## Metabolites identified in feces of wild-type C57BL/6N mice

Fecal pellets were collected weekly from weaning (3 weeks) to 8 weeks of age from wild-type mice in a study of the bile acid-conjugating enzyme BAAT. Metabolites were identified by matching positive-mode LC-MS/MS fragment spectra against spectral libraries.

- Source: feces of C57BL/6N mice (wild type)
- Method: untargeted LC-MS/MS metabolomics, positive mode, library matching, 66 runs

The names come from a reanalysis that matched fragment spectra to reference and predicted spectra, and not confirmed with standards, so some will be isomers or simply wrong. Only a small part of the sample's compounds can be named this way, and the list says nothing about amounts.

- Tryptophan [seen in 66 of 66 runs]
- Pantothenic acid [seen in 65 of 66 runs]
- Riboflavin [seen in 65 of 66 runs]
- Cholic acid [seen in 58 of 66 runs]
- 12-Ketolithocholic acid [seen in 49 of 66 runs]
- Thymine [seen in 48 of 66 runs]
- 3-Dehydrocholic acid [seen in 42 of 66 runs]
- Tyrosyl-proline [seen in 41 of 66 runs]
- Tyrosine [seen in 35 of 66 runs]
- Glycyl-phenylalanine [seen in 30 of 66 runs]
- Guanine [seen in 28 of 66 runs]
- Glutamic acid [seen in 27 of 66 runs]
- Thr-Phe [seen in 27 of 66 runs]
- Methionine [seen in 26 of 66 runs]
- Asparaginyl-phenylalanine [seen in 17 of 66 runs]
- Val-Tyr [seen in 14 of 66 runs]
- 2,5-Bis(acetylamino)pentanoic acid [seen in 11 of 66 runs]
- Valylproline [seen in 11 of 66 runs]
- N6-Succinyladenosine [seen in 9 of 66 runs]
- Spermidine [seen in 9 of 66 runs]
- Asp-Phe [seen in 8 of 66 runs]
- Met-Phe [seen in 8 of 66 runs]
- Met-Val [seen in 8 of 66 runs]
- Tyrosyl-Valine [seen in 5 of 66 runs]
- 5'-Methylthioinosine [seen in 4 of 66 runs]
- Equol [seen in 4 of 66 runs]
- pyroGlu-Pro [seen in 4 of 66 runs]

Gut bacteria remove the amino acid from conjugated bile acids and oxidize them, so the bile acids matched in feces include unconjugated cholic acid and the oxo derivatives 12-ketolithocholic and 3-dehydrocholic acid. Equol is made by gut bacteria from dietary isoflavones. The 66 runs are weekly samples from a smaller number of mice, so they are repeats from the same individuals rather than independent animals.